MMP0636 Uncharacterized protein in Methanococcus maripaludis

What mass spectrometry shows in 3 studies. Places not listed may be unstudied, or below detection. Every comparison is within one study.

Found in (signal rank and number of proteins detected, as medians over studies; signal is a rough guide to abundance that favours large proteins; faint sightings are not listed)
  cultured cells; no. 290 of 730 (3 studies, 290 to 880)
  cultured cells (Methanococcus maripaludis with Desulfovibrio vulgaris); no. 1700 of 3000 (1 study)

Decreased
  HR2 coculture sample 1000 vs ancestral coculture, in syntrophic coculture of Methanococcus maripaludis and Desulfovibrio vulgaris: 3.9× (n=5)